**katG1 Catalase-peroxidase 1 in Mycolicibacterium smegmatis**

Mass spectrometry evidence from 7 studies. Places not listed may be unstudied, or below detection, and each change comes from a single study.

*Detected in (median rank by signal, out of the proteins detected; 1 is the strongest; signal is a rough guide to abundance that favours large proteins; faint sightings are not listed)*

* cultured cells | rank 120 of 2700 (6 studies, 33 to 2700)

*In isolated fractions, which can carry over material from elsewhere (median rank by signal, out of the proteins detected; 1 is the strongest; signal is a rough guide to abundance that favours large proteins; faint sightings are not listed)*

* cultured cells, soluble fraction | rank 83 of 1600 (1 study)
* cultured cells, ribosomes | rank 170 of 3100 (1 study)

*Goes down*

* Mycolicibacterium smegmatis MC2 155 cultures grown in 7H9 medium | heat shock 45 °C for 3 h vs 37 °C, wild type | 9.5-fold (n=3)